== Rattus norvegicus Ptdss2, Phosphatidylserine synthase 2 ==

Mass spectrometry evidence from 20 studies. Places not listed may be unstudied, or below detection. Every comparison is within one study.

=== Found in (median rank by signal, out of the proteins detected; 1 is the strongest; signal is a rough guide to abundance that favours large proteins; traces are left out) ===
- glomerulus	#2300 of 6200 (1 study)
- heart	#2400 of 6400 (3 studies, 2400 to 3300)
- frontal cortex	#3000 of 6700 (1 study)
- kidney	#3200 of 7600 (2 studies, 2900 to 3500)
- kidney tubules	#2900 of 5900 (1 study)
- spinal cord	#2900 of 5700 (2 studies, 2200 to 3500)
- hippocampus	#3500 of 8500 (2 studies, 2600 to 4500)
- Sertoli cells	#2600 of 4400 (1 study)
- liver	#2800 of 5000 (2 studies, 1800 to 3800)
- heart left ventricle	#2500 of 3900 (1 study)
- medial amygdala	#2800 of 4500 (1 study)
- lateral septum	#2600 of 3800 (1 study)
- spermatids	#2900 of 4200 (1 study)
- brain	#3400 of 5800 (2 studies, 2400 to 4400)
- spermatocytes	#3000 of 4300 (1 study)
- trigeminal ganglion	#3300 of 4800 (1 study)
- neurointermediate lobe of pituitary	#4300 of 6800 (1 study)
- bone marrow mesenchymal stromal cells	#4700 of 7300 (1 study)

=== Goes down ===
- 7-day myotubes vs undifferentiated myoblasts [membrane-enriched fraction of rat L6 myoblast cell line differentiated into myotubes]: 1.4x (n=3)

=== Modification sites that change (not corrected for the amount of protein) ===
- S12 phosphorylation (B2GV22): hyperosmotic stress vs untreated [differentiated rat L6 myotubes]: 1.6x higher (n=3)